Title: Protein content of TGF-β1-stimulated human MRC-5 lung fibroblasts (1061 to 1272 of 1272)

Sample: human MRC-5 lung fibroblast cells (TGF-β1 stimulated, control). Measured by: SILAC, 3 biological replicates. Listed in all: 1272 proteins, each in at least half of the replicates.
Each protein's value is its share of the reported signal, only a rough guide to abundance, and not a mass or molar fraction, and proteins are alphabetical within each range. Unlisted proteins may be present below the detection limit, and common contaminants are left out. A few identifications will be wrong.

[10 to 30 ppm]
• ABCC4
• ABCD3
• ADD1
• ADD3
• ADRM1
• ALDH1L2
• ALDH7A1
• AP1M1/AP1M2
• ARF5
• ARSA
• ATP1B3
• BCAP29
• BCAT1
• BUB3
• C1QBP
• CAVIN2
• CD82
• CIRBP
• CIT
• CLINT1
• CNDP2
• CNTNAP1
• CPNE3
• CRYAB
• CSE1L
• DDB1
• DHX15/DHX16/DHX8
• DLST
• DNAJC3
• DPM1
• ECHS1
• ECI1
• EIF3C/EIF3CL
• EIF3G
• EIF5
• EPHB2/EPHA2/EPHB1
• ETHE1
• FARP1
• FARSB
• FBLN5
• FLOT2
• GBP1
• GET3
• GNPDA1/GNPDA2
• GOLGA2
• GPX8
• GSS
• H6PD
• HSD17B2
• IDH3A
• IGF2BP1
• IGF2BP2
• KDSR
• LETM1
• LRRC17
• LUC7L2
• LXN
• MARS1
• MBOAT7
• MESD
• MTCH2
• MTHFD1
• NAPA/NAPB
• NCLN
• NECAP2
• NNT
• OLA1
• OXSR1
• PABPC4
• PAPSS2
• PAWR
• PCK2
• PDCD10
• PDXK
• PFDN6
• PMM2
• PNP
• POFUT1
• POFUT2
• PPM1F
• PREP
• PRMT1
• PSMC4
• PSMD9
• PURB
• RAB23
• RAB5B
• RAP1GDS1
• RAP2B/RAP2C/RAP2A
• RDX
• RHOG
• RO60
• SAFB
• SCFD1
• SCRN1
• SEC23IP
• SEC24A
• SEC62
• SEPTIN8
• SNRNP200
• SNRNP40
• SNRPG/SNRPGP15
• SNX12
• SNX9
• SQOR
• SRP14
• SRP68
• SRPRA
• SRRM2
• STOML2
• STX4
• SUMF2
• TBXAS1
• TES
• TMEM109
• TMPO
• TOM1
• TOMM22
• U2AF2
• UBA6
• UBQLN1
• UBQLN2
• UFD1
• UFL1
• UTRN
• VAT1L
• VBP1
• VPS52
• WFS1
• XPNPEP1
• YAP1

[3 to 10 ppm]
• ACOT9
• AP2A2
• AP3D1
• ARL1
• CCAR2
• CCN1
• CPSF6
• CTBP1/CTBP2
• DNAJB9
• DNAJC10
• EGFR
• EHD4
• EIF3H
• EIF3L
• EIF3M
• ENAH
• ESYT2
• ETFB
• EXOC4
• FAM98B
• FAP
• FKBP7
• FSTL1
• GATD3
• GJA1
• GLOD4
• GPD2
• GSPT1
• HEATR4
• HEBP1
• HEBP2
• IMMT
• JUP
• KRT18
• LMF2
• LTA4H
• LUC7L3
• MCTS1
• MT-CO2
• NAGA
• NDUFS1
• NT5C
• OCC1
• OPTN
• PCOLCE
• PDHB
• PDIA5
• PSPH
• PTRH2
• QSOX1
• RANGAP1
• RBBP7/RBBP4
• RBM39
• REXO2
• RPS4Y1
• RSL1D1
• RUVBL1
• S100A16
• SCP2
• SDF4
• SH3GL1/SH3GL2
• SLC25A1
• SLC30A7
• SLC7A5/SLC7A7/SLC7A6
• SNAP23
• STAM/STAM2
• STT3B
• STXBP1
• TBCA
• TIAL1
• TIGAR
• TIMM44
• TP53I3
• TRIM25
• UPF1
• UQCRB
• USP7
• VKORC1L1
• VPS26B
• WLS

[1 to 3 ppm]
• GBF1